## Peptide chain release factor 3 (prfC) in Bacteroides thetaiotaomicron

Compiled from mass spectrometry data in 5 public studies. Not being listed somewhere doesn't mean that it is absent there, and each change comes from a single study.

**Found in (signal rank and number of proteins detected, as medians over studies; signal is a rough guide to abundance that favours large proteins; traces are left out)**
- cultured cells (Bacteroides thetaiotaomicron with Agathobacter rectalis)  rank 640 of 2000 (1 study)
- cultured cells  rank 640 of 1900 (4 studies, 540 to 900)

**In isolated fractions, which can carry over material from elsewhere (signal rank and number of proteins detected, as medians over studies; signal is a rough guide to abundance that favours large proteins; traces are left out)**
- cultured cells, membranes  rank 600 of 3200 (1 study)